== Small-molecule profile of gastrocnemius muscle from adult male C57BL/6J mice after sham intratracheal treatment ==

Gastrocnemius muscle was taken from 6-month-old male mice that had received intratracheal water as a sham control for a lung injury model. Metabolites were extracted, derivatized with methoxyamine and trimethylsilyl groups, and measured by gas chromatography-mass spectrometry with electron ionization. Some compounds cannot be told apart by this method and are reported as pairs or classes.

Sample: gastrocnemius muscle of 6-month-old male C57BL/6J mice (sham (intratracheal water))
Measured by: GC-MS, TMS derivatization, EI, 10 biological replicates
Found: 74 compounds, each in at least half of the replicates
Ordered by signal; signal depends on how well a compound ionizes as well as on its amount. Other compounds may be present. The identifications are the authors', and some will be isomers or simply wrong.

Phosphoric acid; Taurine; Lactic acid; Urea; Creatinine; Cholesterol; Hexose; Stearic acid; Palmitic acid; Glucose 6-phosphate; Glycine; IMP; Glycerol 3-phosphate; myo-Inositol.
Glycerol; Fructose 6-phosphate; Malic acid; Alanine; Lysine; Docosahexaenoic acid; Pyrophosphate; Oleic acid; 2-Aminoadipic acid; Myristic acid or Pentadecanol; Glutamic acid; Threonine; Citric acid or Isocitric acid; AMP.
Pyruvic acid; Serine; 3-Phosphoglyceric acid; Dehydroascorbic acid; Succinic acid; Hypotaurine; Dehydroalanine; Linoleic acid; Valine; 2-Hydroxypyridine; Trisaccharide; Glutamine; Hexitol; Tyrosine.
Fumaric acid; Heptadecanoic acid or Octadecanol; Disaccharide; Methionine; Benzoic acid; beta-Alanine; Phenylalanine; Phosphoethanolamine; Adenosine or Inosine; Arachidonic acid or Eicosapentaenoic acid; Hydroxyproline; Aminomalonic acid; Aspartic acid; Isoleucine.
2-Hydroxyglutaric acid; Ethanolamine; Nicotinamide; Ononitol; Mandelic acid; Gamma-hydroxybutyric acid; Ketohexose; Pentadecanoic acid or Hexadecanol; 3-Hydroxybutyric acid; Inositol 2-phosphate; Phosphoenolpyruvic acid; Uric acid; Palmitoleic acid; Tryptophan.
Ornithine; Adenine; Hypoxanthine; Arachidic acid or 1-Heneicosanol.

Taurine, lactic acid and creatinine rank high, as expected for skeletal muscle with its taurine pool, glycolytic activity and creatine turnover. Phosphoric acid largely reflects breakdown of phosphorylated metabolites during derivatization rather than free phosphate alone. Relative ranks across compounds depend on how well each derivatizes and ionizes.